Title: Calb1, Calbindin, Rattus norvegicus

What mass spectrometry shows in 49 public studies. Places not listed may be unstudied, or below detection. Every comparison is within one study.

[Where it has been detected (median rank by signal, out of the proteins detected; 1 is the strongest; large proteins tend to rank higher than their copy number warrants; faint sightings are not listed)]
- cerebellar white matter	#38 of 4900 (1 study)
- cerebellum molecular layer	#59 of 5100 (1 study)
- kidney	#140 of 4000 (6 studies, 38 to 300)
- lateral septum	#180 of 3800 (1 study)
- kidney tubules	#270 of 5900 (1 study)
- neurointermediate lobe of pituitary	#360 of 7400 (2 studies, 340 to 390)
- medial amygdala	#310 of 4500 (1 study)
- ependymal cells	#210 of 1100 (1 study)
- cerebral cortex	#420 of 3900 (1 study)
- medial prefrontal cortex	#540 of 4500 (1 study)
- nucleus accumbens	#670 of 5900 (2 studies, 430 to 910)
- hippocampus	#580 of 4400 (9 studies, middle half 480 to 680)
- neocortex	#580 of 3300 (1 study)
- brain	#580 of 3200 (9 studies, middle half 160 to 630)
- spinal cord	#1100 of 6200 (3 studies, 320 to 2500)
- testis	#780 of 3100 (3 studies, 660 to 1800)
- cochlea	#720 of 2000 (1 study)
- glomerulus	#1300 of 6200 (1 study)
- cortical neurons	#950 of 3300 (2 studies, 620 to 1300)
- INS-1E cells	#1700 of 10000 (1 study)
- frontal cortex	#1300 of 5800 (2 studies, 1100 to 1500)
- visual cortex	#900 of 1900 (1 study)
- urine	#920 of 1900 (1 study)
- trigeminal ganglion	#2000 of 4800 (1 study)
- oligodendrocyte precursor cells	#1700 of 3400 (1 study)
- INS-1 832/13 cells	#1700 of 3200 (1 study)

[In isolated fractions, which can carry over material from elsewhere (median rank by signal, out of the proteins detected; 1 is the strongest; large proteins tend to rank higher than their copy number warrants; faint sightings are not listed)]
- outer renal cortex, depleted of abundant proteins	#140 of 1500 (1 study)
- juxtamedullary renal cortex, depleted of abundant proteins	#200 of 1500 (1 study)
- prefrontal cortex, synaptosol	#160 of 850 (1 study)
- prefrontal cortex, cytosol	#200 of 1200 (2 studies)
- prefrontal cortex, non-synaptic mitochondria	#200 of 960 (1 study)
- INS-1E cells, cytoplasm	#610 of 6800 (1 study)
- striatum, membranes	#510 of 2400 (1 study)
- cultured neurons, membranes	#660 of 2300 (1 study)
- hippocampus, synaptoneurosomes	#880 of 3800 (1 study)
- frontal cortex, synaptosomes	#1900 of 6700 (1 study)

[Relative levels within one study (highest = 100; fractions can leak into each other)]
- kidney 100, brain 23, testis 13
- kidney 100, testis 7
- fractions of INS-1E cells: cytoplasm 100, whole 28, nucleus 1, membranes 1

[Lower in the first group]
- right cerebral cortex of adult rats; MCAO with 7 days reperfusion vs sham: 1.8-fold (n=4)

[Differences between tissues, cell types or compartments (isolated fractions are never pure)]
- Rattus norvegicus; brain vs liver: quantified only in brain (n=3)
- Rattus norvegicus INS-1E cells; cytoplasm vs total lysate: 2.8-fold higher (n=3)
- Rattus norvegicus INS-1E cells; membrane fraction vs total lysate: 31-fold lower (n=3)
- Rattus norvegicus INS-1E cells; nucleus vs total lysate: 21-fold lower (n=3)
- Rattus norvegicus; kidney vs lung: quantified only in kidney (n=8, technical repeats)
- Rattus norvegicus; kidney vs liver: quantified only in kidney (n=3)
- Rattus norvegicus; tubules vs glomeruli, after ex vivo perifusion: 11-fold higher (n=3)
- Rattus norvegicus; lung vs kidney: quantified only in kidney (n=4)
- Rattus norvegicus; testis vs kidney: 13-fold lower (n=4)

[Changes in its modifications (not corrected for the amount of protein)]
- S232 phosphorylation (P07171): kidney of Wistar rats; cyclosporine A (3 weeks) vs saline vehicle: 2.4-fold lower (n=4)